Spindlin 1 (SPIN1), Equus caballus [A0A9L0SEV5]

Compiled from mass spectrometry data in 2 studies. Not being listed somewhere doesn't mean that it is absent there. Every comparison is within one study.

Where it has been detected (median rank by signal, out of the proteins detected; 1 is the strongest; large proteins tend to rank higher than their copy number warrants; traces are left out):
- articular cartilage; no. 1800 of 3000 (1 study)
- superficial digital flexor tendon; no. 2400 of 4600 (1 study)
- common digital extensor tendon; no. 2400 of 3800 (1 study)
- deep digital flexor tendon; no. 2500 of 3900 (1 study)